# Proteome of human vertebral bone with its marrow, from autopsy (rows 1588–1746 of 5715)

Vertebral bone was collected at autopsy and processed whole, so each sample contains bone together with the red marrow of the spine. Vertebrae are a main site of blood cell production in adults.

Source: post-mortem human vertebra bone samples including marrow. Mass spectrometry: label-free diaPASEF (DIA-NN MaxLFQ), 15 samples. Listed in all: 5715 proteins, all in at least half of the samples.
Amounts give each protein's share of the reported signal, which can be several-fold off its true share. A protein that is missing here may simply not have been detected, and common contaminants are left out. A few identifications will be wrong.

{"Symbol": "CIRBP", "Accession": "Q14011", "Protein name": "Cold-inducible RNA-binding protein", "Share (ppm)": 88, "Seen in": "15/15"}
{"Symbol": "DEF6", "Accession": "Q9H4E7", "Protein name": "Differentially expressed in FDCP 6 homolog", "Share (ppm)": 88, "Seen in": "15/15"}
{"Symbol": "RAP1A", "Accession": "P62834", "Protein name": "Ras-related protein Rap-1A", "Share (ppm)": 88, "Seen in": "15/15"}
{"Symbol": "COL18A1", "Accession": "P39060", "Protein name": "Collagen alpha-1(XVIII) chain", "Share (ppm)": 88, "Seen in": "15/15"}
{"Symbol": "ACTN2", "Accession": "P35609", "Protein name": "Alpha-actinin-2", "Share (ppm)": 88, "Seen in": "13/15"}
{"Symbol": "BLOC1S2", "Accession": "Q6QNY1", "Protein name": "Biogenesis of lysosome-related organelles complex 1 subunit 2", "Share (ppm)": 88, "Seen in": "15/15"}
{"Symbol": "ARSB", "Accession": "P15848", "Protein name": "Arylsulfatase B", "Share (ppm)": 88, "Seen in": "15/15"}
{"Symbol": "RDX", "Accession": "P35241", "Protein name": "Radixin", "Share (ppm)": 88, "Seen in": "15/15"}
{"Symbol": "CYB5R4", "Accession": "Q7L1T6", "Protein name": "Cytochrome b5 reductase 4", "Share (ppm)": 88, "Seen in": "15/15"}
{"Symbol": "MTA2", "Accession": "O94776", "Protein name": "Metastasis-associated protein MTA2", "Share (ppm)": 88, "Seen in": "15/15"}
{"Symbol": "RHOA", "Accession": "P61586", "Protein name": "Transforming protein RhoA", "Share (ppm)": 88, "Seen in": "15/15"}
{"Symbol": "VAV1", "Accession": "P15498", "Protein name": "Proto-oncogene vav", "Share (ppm)": 88, "Seen in": "15/15"}
{"Symbol": "MSH2", "Accession": "P43246", "Protein name": "DNA mismatch repair protein Msh2", "Share (ppm)": 88, "Seen in": "15/15"}
{"Symbol": "GP9", "Accession": "P14770", "Protein name": "Platelet glycoprotein IX", "Share (ppm)": 88, "Seen in": "15/15"}
{"Symbol": "ABHD10", "Accession": "Q9NUJ1", "Protein name": "Palmitoyl-protein thioesterase ABHD10, mitochondrial", "Share (ppm)": 87, "Seen in": "15/15"}
{"Symbol": "FN3K", "Accession": "Q9H479", "Protein name": "Fructosamine-3-kinase", "Share (ppm)": 87, "Seen in": "15/15"}
{"Symbol": "PDIA5", "Accession": "Q14554", "Protein name": "Protein disulfide-isomerase A5", "Share (ppm)": 87, "Seen in": "15/15"}
{"Symbol": "GNA14/GNA11/GNAQ", "Accession": "O95837", "Protein name": "Guanine nucleotide-binding protein subunit alpha-14", "Share (ppm)": 87, "Seen in": "15/15"}
{"Symbol": "ALDH1L1", "Accession": "O75891", "Protein name": "Cytosolic 10-formyltetrahydrofolate dehydrogenase", "Share (ppm)": 87, "Seen in": "15/15"}
{"Symbol": "PECAM1", "Accession": "P16284", "Protein name": "Platelet endothelial cell adhesion molecule", "Share (ppm)": 87, "Seen in": "15/15"}
{"Symbol": "COL12A1", "Accession": "Q99715", "Protein name": "Collagen alpha-1(XII) chain", "Share (ppm)": 87, "Seen in": "15/15"}
{"Symbol": "CRLF3", "Accession": "Q8IUI8", "Protein name": "Cytokine receptor-like factor 3", "Share (ppm)": 87, "Seen in": "15/15"}
{"Symbol": "VWF", "Accession": "P04275", "Protein name": "von Willebrand factor", "Share (ppm)": 87, "Seen in": "15/15"}
{"Symbol": "HLA-B", "Accession": "P01889", "Protein name": "HLA class I histocompatibility antigen, B alpha chain", "Share (ppm)": 87, "Seen in": "15/15"}
{"Symbol": "ZDBF2", "Accession": "Q9HCK1", "Protein name": "DBF4-type zinc finger-containing protein 2", "Share (ppm)": 87, "Seen in": "15/15"}
{"Symbol": "C1S", "Accession": "P09871", "Protein name": "Complement C1s subcomponent", "Share (ppm)": 87, "Seen in": "15/15"}
{"Symbol": "CPT1A", "Accession": "P50416", "Protein name": "Carnitine O-palmitoyltransferase 1, liver isoform", "Share (ppm)": 87, "Seen in": "15/15"}
{"Symbol": "UBL4A", "Accession": "P11441", "Protein name": "Ubiquitin-like protein 4A", "Share (ppm)": 87, "Seen in": "15/15"}
{"Symbol": "NPTN", "Accession": "Q9Y639", "Protein name": "Neuroplastin", "Share (ppm)": 87, "Seen in": "15/15"}
{"Symbol": "DSTN", "Accession": "P60981", "Protein name": "Destrin", "Share (ppm)": 87, "Seen in": "15/15"}
{"Symbol": "SAMM50", "Accession": "Q9Y512", "Protein name": "Sorting and assembly machinery component 50 homolog", "Share (ppm)": 87, "Seen in": "15/15"}
{"Symbol": "DMD", "Accession": "P11532", "Protein name": "Dystrophin", "Share (ppm)": 86, "Seen in": "15/15"}
{"Symbol": "TCP11L2", "Accession": "Q8N4U5", "Protein name": "T-complex protein 11-like protein 2", "Share (ppm)": 86, "Seen in": "15/15"}
{"Symbol": "SRPRB", "Accession": "Q9Y5M8", "Protein name": "Signal recognition particle receptor subunit beta", "Share (ppm)": 86, "Seen in": "15/15"}
{"Symbol": "PHKA1", "Accession": "P46020", "Protein name": "Phosphorylase b kinase regulatory subunit alpha, skeletal muscle isoform", "Share (ppm)": 86, "Seen in": "15/15"}
{"Symbol": "FDPS", "Accession": "P14324", "Protein name": "Farnesyl pyrophosphate synthase", "Share (ppm)": 86, "Seen in": "15/15"}
{"Symbol": "SERPINF2", "Accession": "P08697", "Protein name": "Alpha-2-antiplasmin", "Share (ppm)": 86, "Seen in": "15/15"}
{"Symbol": "ATAD3B/ATAD3A", "Accession": "Q5T9A4", "Protein name": "ATPase family AAA domain-containing protein 3B", "Share (ppm)": 86, "Seen in": "15/15"}
{"Symbol": "SYK", "Accession": "P43405", "Protein name": "Tyrosine-protein kinase SYK", "Share (ppm)": 86, "Seen in": "15/15"}
{"Symbol": "CLIC2", "Accession": "O15247", "Protein name": "Chloride intracellular channel protein 2", "Share (ppm)": 86, "Seen in": "14/15"}
{"Symbol": "ATP6V1H", "Accession": "Q9UI12", "Protein name": "V-type proton ATPase subunit H", "Share (ppm)": 86, "Seen in": "15/15"}
{"Symbol": "TNNT3", "Accession": "P45378", "Protein name": "Troponin T, fast skeletal muscle", "Share (ppm)": 86, "Seen in": "15/15"}
{"Symbol": "FBP1", "Accession": "P09467", "Protein name": "Fructose-1,6-bisphosphatase 1", "Share (ppm)": 85, "Seen in": "15/15"}
{"Symbol": "AFM", "Accession": "P43652", "Protein name": "Afamin", "Share (ppm)": 85, "Seen in": "15/15"}
{"Symbol": "MYO7A", "Accession": "Q13402", "Protein name": "Unconventional myosin-VIIa", "Share (ppm)": 85, "Seen in": "15/15"}
{"Symbol": "IGHV3-30/IGHV3-30-5", "Accession": "P01768", "Protein name": "Immunoglobulin heavy variable 3-30", "Share (ppm)": 85, "Seen in": "15/15"}
{"Symbol": "IVD", "Accession": "P26440", "Protein name": "Isovaleryl-CoA dehydrogenase, mitochondrial", "Share (ppm)": 85, "Seen in": "15/15"}
{"Symbol": "EIF3J", "Accession": "O75822", "Protein name": "Eukaryotic translation initiation factor 3 subunit J", "Share (ppm)": 85, "Seen in": "15/15"}
{"Symbol": "GRPEL1", "Accession": "Q9HAV7", "Protein name": "GrpE protein homolog 1, mitochondrial", "Share (ppm)": 85, "Seen in": "15/15"}
{"Symbol": "EPS15", "Accession": "P42566", "Protein name": "Epidermal growth factor receptor substrate 15", "Share (ppm)": 85, "Seen in": "15/15"}
{"Symbol": "ABCF1", "Accession": "Q8NE71", "Protein name": "ATP-binding cassette sub-family F member 1", "Share (ppm)": 85, "Seen in": "15/15"}
{"Symbol": "CAVIN1", "Accession": "Q6NZI2", "Protein name": "Caveolae-associated protein 1", "Share (ppm)": 85, "Seen in": "15/15"}
{"Symbol": "STK17B", "Accession": "O94768", "Protein name": "Serine/threonine-protein kinase 17B", "Share (ppm)": 85, "Seen in": "15/15"}
{"Symbol": "MICAL1", "Accession": "Q8TDZ2", "Protein name": "[F-actin]-monooxygenase MICAL1", "Share (ppm)": 85, "Seen in": "15/15"}
{"Symbol": "TRIM14", "Accession": "Q14142", "Protein name": "Tripartite motif-containing protein 14", "Share (ppm)": 85, "Seen in": "15/15"}
{"Symbol": "PDLIM1", "Accession": "O00151", "Protein name": "PDZ and LIM domain protein 1", "Share (ppm)": 85, "Seen in": "15/15"}
{"Symbol": "CCAR1", "Accession": "Q8IX12", "Protein name": "Cell division cycle and apoptosis regulator protein 1", "Share (ppm)": 85, "Seen in": "15/15"}
{"Symbol": "ESRRB", "Accession": "O95718", "Protein name": "Steroid hormone receptor ERR2", "Share (ppm)": 85, "Seen in": "15/15"}
{"Symbol": "ACTR8", "Accession": "Q9H981", "Protein name": "Actin-related protein 8", "Share (ppm)": 85, "Seen in": "14/15"}
{"Symbol": "GRHPR", "Accession": "Q9UBQ7", "Protein name": "Glyoxylate reductase/hydroxypyruvate reductase", "Share (ppm)": 85, "Seen in": "15/15"}
{"Symbol": "CCDC171", "Accession": "Q6TFL3", "Protein name": "Coiled-coil domain-containing protein 171", "Share (ppm)": 85, "Seen in": "15/15"}
{"Symbol": "EFCAB5", "Accession": "A4FU69", "Protein name": "EF-hand calcium-binding domain-containing protein 5", "Share (ppm)": 85, "Seen in": "15/15"}
{"Symbol": "THRAP3", "Accession": "Q9Y2W1", "Protein name": "Thyroid hormone receptor-associated protein 3", "Share (ppm)": 84, "Seen in": "15/15"}
{"Symbol": "GCN1", "Accession": "Q92616", "Protein name": "Stalled ribosome sensor GCN1", "Share (ppm)": 84, "Seen in": "15/15"}
{"Symbol": "VPS29", "Accession": "Q9UBQ0", "Protein name": "Vacuolar protein sorting-associated protein 29", "Share (ppm)": 84, "Seen in": "15/15"}
{"Symbol": "AP2A2", "Accession": "O94973", "Protein name": "AP-2 complex subunit alpha-2", "Share (ppm)": 84, "Seen in": "15/15"}
{"Symbol": "CAPRIN1", "Accession": "Q14444", "Protein name": "Caprin-1", "Share (ppm)": 84, "Seen in": "15/15"}
{"Symbol": "MKLN1", "Accession": "Q9UL63", "Protein name": "Muskelin", "Share (ppm)": 84, "Seen in": "15/15"}
{"Symbol": "BST2", "Accession": "Q10589", "Protein name": "Bone marrow stromal antigen 2", "Share (ppm)": 84, "Seen in": "15/15"}
{"Symbol": "BUB1B", "Accession": "O60566", "Protein name": "Mitotic checkpoint serine/threonine-protein kinase BUB1 beta", "Share (ppm)": 84, "Seen in": "12/15"}
{"Symbol": "ADSL", "Accession": "P30566", "Protein name": "Adenylosuccinate lyase", "Share (ppm)": 84, "Seen in": "15/15"}
{"Symbol": "MACF1", "Accession": "Q9UPN3", "Protein name": "Microtubule-actin cross-linking factor 1, isoforms 1/2/3/4/5", "Share (ppm)": 84, "Seen in": "15/15"}
{"Symbol": "LRRC47", "Accession": "Q8N1G4", "Protein name": "Leucine-rich repeat-containing protein 47", "Share (ppm)": 84, "Seen in": "15/15"}
{"Symbol": "TSNAX", "Accession": "Q99598", "Protein name": "Translin-associated protein X", "Share (ppm)": 84, "Seen in": "15/15"}
{"Symbol": "PPP3R1", "Accession": "P63098", "Protein name": "Calcineurin subunit B type 1", "Share (ppm)": 84, "Seen in": "15/15"}
{"Symbol": "FES", "Accession": "P07332", "Protein name": "Tyrosine-protein kinase Fes/Fps", "Share (ppm)": 84, "Seen in": "15/15"}
{"Symbol": "A0A0G2JRQ6", "Accession": "A0A0G2JRQ6", "Protein name": "Ig-like domain-containing protein", "Share (ppm)": 84, "Seen in": "15/15"}
{"Symbol": "HDHD2", "Accession": "Q9H0R4", "Protein name": "Haloacid dehalogenase-like hydrolase domain-containing protein 2", "Share (ppm)": 83, "Seen in": "15/15"}
{"Symbol": "UFL1", "Accession": "O94874", "Protein name": "E3 UFM1-protein ligase 1", "Share (ppm)": 83, "Seen in": "15/15"}
{"Symbol": "TUBB4A", "Accession": "P04350", "Protein name": "Tubulin beta-4A chain", "Share (ppm)": 83, "Seen in": "15/15"}
{"Symbol": "FKBP11", "Accession": "Q9NYL4", "Protein name": "Peptidyl-prolyl cis-trans isomerase FKBP11", "Share (ppm)": 83, "Seen in": "15/15"}
{"Symbol": "ARF6", "Accession": "P62330", "Protein name": "ADP-ribosylation factor 6", "Share (ppm)": 83, "Seen in": "15/15"}
{"Symbol": "MTMR6", "Accession": "Q9Y217", "Protein name": "Phosphatidylinositol-3,5-bisphosphate 3-phosphatase MTMR6", "Share (ppm)": 83, "Seen in": "15/15"}
{"Symbol": "CPSF6", "Accession": "Q16630", "Protein name": "Cleavage and polyadenylation specificity factor subunit 6", "Share (ppm)": 83, "Seen in": "15/15"}
{"Symbol": "DDX23", "Accession": "Q9BUQ8", "Protein name": "Probable ATP-dependent RNA helicase DDX23", "Share (ppm)": 83, "Seen in": "15/15"}
{"Symbol": "ARHGAP45", "Accession": "Q92619", "Protein name": "Rho GTPase-activating protein 45", "Share (ppm)": 83, "Seen in": "15/15"}
{"Symbol": "RAB31", "Accession": "Q13636", "Protein name": "Ras-related protein Rab-31", "Share (ppm)": 83, "Seen in": "15/15"}
{"Symbol": "DNAJB1", "Accession": "P25685", "Protein name": "DnaJ homolog subfamily B member 1", "Share (ppm)": 83, "Seen in": "15/15"}
{"Symbol": "CCDC168", "Accession": "Q8NDH2", "Protein name": "Leucine-rich repeat transmembrane protein CCDC168", "Share (ppm)": 83, "Seen in": "15/15"}
{"Symbol": "ZNF207", "Accession": "O43670", "Protein name": "BUB3-interacting and GLEBS motif-containing protein ZNF207", "Share (ppm)": 83, "Seen in": "15/15"}
{"Symbol": "TM9SF4", "Accession": "Q92544", "Protein name": "Transmembrane 9 superfamily member 4", "Share (ppm)": 83, "Seen in": "15/15"}
{"Symbol": "RPL28", "Accession": "P46779", "Protein name": "Large ribosomal subunit protein eL28", "Share (ppm)": 83, "Seen in": "15/15"}
{"Symbol": "QDPR", "Accession": "P09417", "Protein name": "Dihydropteridine reductase", "Share (ppm)": 82, "Seen in": "15/15"}
{"Symbol": "GTPBP1", "Accession": "O00178", "Protein name": "GTP-binding protein 1", "Share (ppm)": 82, "Seen in": "15/15"}
{"Symbol": "DPP8", "Accession": "Q6V1X1", "Protein name": "Dipeptidyl peptidase 8", "Share (ppm)": 82, "Seen in": "15/15"}
{"Symbol": "SF3A3", "Accession": "Q12874", "Protein name": "Splicing factor 3A subunit 3", "Share (ppm)": 82, "Seen in": "15/15"}
{"Symbol": "TUBG1", "Accession": "P23258", "Protein name": "Tubulin gamma-1 chain", "Share (ppm)": 82, "Seen in": "15/15"}
{"Symbol": "USO1", "Accession": "O60763", "Protein name": "General vesicular transport factor p115", "Share (ppm)": 82, "Seen in": "15/15"}
{"Symbol": "GNB2", "Accession": "P62879", "Protein name": "Guanine nucleotide-binding protein G(I)/G(S)/G(T) subunit beta-2", "Share (ppm)": 82, "Seen in": "15/15"}
{"Symbol": "MKI67", "Accession": "P46013", "Protein name": "Proliferation marker protein Ki-67", "Share (ppm)": 82, "Seen in": "15/15"}
{"Symbol": "ITGA1", "Accession": "P56199", "Protein name": "Integrin alpha-1", "Share (ppm)": 82, "Seen in": "15/15"}
{"Symbol": "NHERF1", "Accession": "O14745", "Protein name": "Na(+)/H(+) exchange regulatory cofactor NHE-RF1", "Share (ppm)": 82, "Seen in": "15/15"}
{"Symbol": "PFAS", "Accession": "O15067", "Protein name": "Phosphoribosylformylglycinamidine synthase", "Share (ppm)": 82, "Seen in": "15/15"}
{"Symbol": "HS1BP3", "Accession": "Q53T59", "Protein name": "HCLS1-binding protein 3", "Share (ppm)": 82, "Seen in": "15/15"}
{"Symbol": "CNPY3", "Accession": "Q9BT09", "Protein name": "Protein canopy homolog 3", "Share (ppm)": 82, "Seen in": "15/15"}
{"Symbol": "MACROH2A2", "Accession": "Q9P0M6", "Protein name": "Core histone macro-H2A.2", "Share (ppm)": 82, "Seen in": "15/15"}
{"Symbol": "PRMT1", "Accession": "Q99873", "Protein name": "Protein arginine N-methyltransferase 1", "Share (ppm)": 81, "Seen in": "15/15"}
{"Symbol": "AGA", "Accession": "P20933", "Protein name": "N(4)-(beta-N-acetylglucosaminyl)-L-asparaginase", "Share (ppm)": 81, "Seen in": "15/15"}
{"Symbol": "LRRFIP2", "Accession": "Q9Y608", "Protein name": "Leucine-rich repeat flightless-interacting protein 2", "Share (ppm)": 81, "Seen in": "15/15"}
{"Symbol": "CARHSP1", "Accession": "Q9Y2V2", "Protein name": "Calcium-regulated heat-stable protein 1", "Share (ppm)": 81, "Seen in": "15/15"}
{"Symbol": "IST1", "Accession": "P53990", "Protein name": "IST1 homolog", "Share (ppm)": 81, "Seen in": "15/15"}
{"Symbol": "TARS3/TARS1", "Accession": "A2RTX5", "Protein name": "Threonine--tRNA ligase 2, cytoplasmic", "Share (ppm)": 81, "Seen in": "15/15"}
{"Symbol": "ATP2A2", "Accession": "P16615", "Protein name": "Sarcoplasmic/endoplasmic reticulum calcium ATPase 2", "Share (ppm)": 81, "Seen in": "15/15"}
{"Symbol": "ACAA1", "Accession": "P09110", "Protein name": "3-ketoacyl-CoA thiolase, peroxisomal", "Share (ppm)": 81, "Seen in": "15/15"}
{"Symbol": "SNX2", "Accession": "O60749", "Protein name": "Sorting nexin-2", "Share (ppm)": 81, "Seen in": "15/15"}
{"Symbol": "RFC4", "Accession": "P35249", "Protein name": "Replication factor C subunit 4", "Share (ppm)": 81, "Seen in": "15/15"}
{"Symbol": "ENAH", "Accession": "Q8N8S7", "Protein name": "Protein enabled homolog", "Share (ppm)": 81, "Seen in": "14/15"}
{"Symbol": "ARHGEF6", "Accession": "Q15052", "Protein name": "Rho guanine nucleotide exchange factor 6", "Share (ppm)": 81, "Seen in": "15/15"}
{"Symbol": "DNAJC7", "Accession": "Q99615", "Protein name": "DnaJ homolog subfamily C member 7", "Share (ppm)": 81, "Seen in": "15/15"}
{"Symbol": "SYNGR2", "Accession": "O43760", "Protein name": "Synaptogyrin-2", "Share (ppm)": 80, "Seen in": "15/15"}
{"Symbol": "DNMT1", "Accession": "P26358", "Protein name": "DNA (cytosine-5)-methyltransferase 1", "Share (ppm)": 80, "Seen in": "15/15"}
{"Symbol": "GP1BA", "Accession": "P07359", "Protein name": "Platelet glycoprotein Ib alpha chain", "Share (ppm)": 80, "Seen in": "15/15"}
{"Symbol": "DDI2", "Accession": "Q5TDH0", "Protein name": "Protein DDI1 homolog 2", "Share (ppm)": 80, "Seen in": "15/15"}
{"Symbol": "ME1", "Accession": "P48163", "Protein name": "NADP-dependent malic enzyme", "Share (ppm)": 80, "Seen in": "15/15"}
{"Symbol": "HUWE1", "Accession": "Q7Z6Z7", "Protein name": "E3 ubiquitin-protein ligase HUWE1", "Share (ppm)": 80, "Seen in": "15/15"}
{"Symbol": "TYMP", "Accession": "P19971", "Protein name": "Thymidine phosphorylase", "Share (ppm)": 80, "Seen in": "15/15"}
{"Symbol": "SLC25A20", "Accession": "O43772", "Protein name": "Mitochondrial carnitine/acylcarnitine carrier protein", "Share (ppm)": 80, "Seen in": "15/15"}
{"Symbol": "DCTN6", "Accession": "O00399", "Protein name": "Dynactin subunit 6", "Share (ppm)": 80, "Seen in": "15/15"}
{"Symbol": "DHFR", "Accession": "P00374", "Protein name": "Dihydrofolate reductase", "Share (ppm)": 80, "Seen in": "15/15"}
{"Symbol": "ENY2", "Accession": "Q9NPA8", "Protein name": "Transcription and mRNA export factor ENY2", "Share (ppm)": 80, "Seen in": "15/15"}
{"Symbol": "ITPA", "Accession": "Q9BY32", "Protein name": "Inosine triphosphate pyrophosphatase", "Share (ppm)": 80, "Seen in": "15/15"}
{"Symbol": "CD74", "Accession": "P04233", "Protein name": "HLA class II histocompatibility antigen gamma chain", "Share (ppm)": 80, "Seen in": "15/15"}
{"Symbol": "ROCK1", "Accession": "Q13464", "Protein name": "Rho-associated protein kinase 1", "Share (ppm)": 80, "Seen in": "15/15"}
{"Symbol": "GPX3", "Accession": "P22352", "Protein name": "Glutathione peroxidase 3", "Share (ppm)": 80, "Seen in": "15/15"}
{"Symbol": "CST7", "Accession": "O76096", "Protein name": "Cystatin-F", "Share (ppm)": 80, "Seen in": "15/15"}
{"Symbol": "RCN1", "Accession": "Q15293", "Protein name": "Reticulocalbin-1", "Share (ppm)": 80, "Seen in": "15/15"}
{"Symbol": "PTPN11", "Accession": "Q06124", "Protein name": "Tyrosine-protein phosphatase non-receptor type 11", "Share (ppm)": 80, "Seen in": "15/15"}
{"Symbol": "PLIN4", "Accession": "Q96Q06", "Protein name": "Perilipin-4", "Share (ppm)": 80, "Seen in": "15/15"}
{"Symbol": "PTRHD1", "Accession": "Q6GMV3", "Protein name": "Putative peptidyl-tRNA hydrolase PTRHD1", "Share (ppm)": 80, "Seen in": "15/15"}
{"Symbol": "RAB5C", "Accession": "P51148", "Protein name": "Ras-related protein Rab-5C", "Share (ppm)": 80, "Seen in": "15/15"}
{"Symbol": "LUC7L3", "Accession": "O95232", "Protein name": "Luc7-like protein 3", "Share (ppm)": 79, "Seen in": "15/15"}
{"Symbol": "SMC4", "Accession": "Q9NTJ3", "Protein name": "Structural maintenance of chromosomes protein 4", "Share (ppm)": 79, "Seen in": "15/15"}
{"Symbol": "LNPEP", "Accession": "Q9UIQ6", "Protein name": "Leucyl-cystinyl aminopeptidase", "Share (ppm)": 79, "Seen in": "15/15"}
{"Symbol": "NIPSNAP3A", "Accession": "Q9UFN0", "Protein name": "Protein NipSnap homolog 3A", "Share (ppm)": 79, "Seen in": "15/15"}
{"Symbol": "ILKAP", "Accession": "Q9H0C8", "Protein name": "Integrin-linked kinase-associated serine/threonine phosphatase 2C", "Share (ppm)": 79, "Seen in": "15/15"}
{"Symbol": "DNM1", "Accession": "Q05193", "Protein name": "Dynamin-1", "Share (ppm)": 79, "Seen in": "15/15"}
{"Symbol": "HSPG2", "Accession": "P98160", "Protein name": "Basement membrane-specific heparan sulfate proteoglycan core protein", "Share (ppm)": 79, "Seen in": "15/15"}
{"Symbol": "MRPL12", "Accession": "P52815", "Protein name": "Large ribosomal subunit protein bL12m", "Share (ppm)": 79, "Seen in": "15/15"}
{"Symbol": "PLCG2", "Accession": "P16885", "Protein name": "1-phosphatidylinositol 4,5-bisphosphate phosphodiesterase gamma-2", "Share (ppm)": 79, "Seen in": "15/15"}
{"Symbol": "SOD3", "Accession": "P08294", "Protein name": "Extracellular superoxide dismutase [Cu-Zn]", "Share (ppm)": 79, "Seen in": "15/15"}
{"Symbol": "TAF1C", "Accession": "Q15572", "Protein name": "TATA box-binding protein-associated factor RNA polymerase I subunit C", "Share (ppm)": 79, "Seen in": "13/15"}
{"Symbol": "CD48", "Accession": "P09326", "Protein name": "CD48 antigen", "Share (ppm)": 79, "Seen in": "14/15"}
{"Symbol": "RTRAF", "Accession": "Q9Y224", "Protein name": "RNA transcription, translation and transport factor protein", "Share (ppm)": 78, "Seen in": "15/15"}
{"Symbol": "VBP1", "Accession": "P61758", "Protein name": "Prefoldin subunit 3", "Share (ppm)": 78, "Seen in": "15/15"}
{"Symbol": "DCUN1D1", "Accession": "Q96GG9", "Protein name": "DCN1-like protein 1", "Share (ppm)": 78, "Seen in": "15/15"}
{"Symbol": "BGN", "Accession": "P21810", "Protein name": "Biglycan", "Share (ppm)": 78, "Seen in": "15/15"}
{"Symbol": "RPA2", "Accession": "P15927", "Protein name": "Replication protein A 32 kDa subunit", "Share (ppm)": 78, "Seen in": "15/15"}
{"Symbol": "DDX46", "Accession": "Q7L014", "Protein name": "Probable ATP-dependent RNA helicase DDX46", "Share (ppm)": 78, "Seen in": "15/15"}
{"Symbol": "PIBF1", "Accession": "Q8WXW3", "Protein name": "Progesterone-induced-blocking factor 1", "Share (ppm)": 78, "Seen in": "15/15"}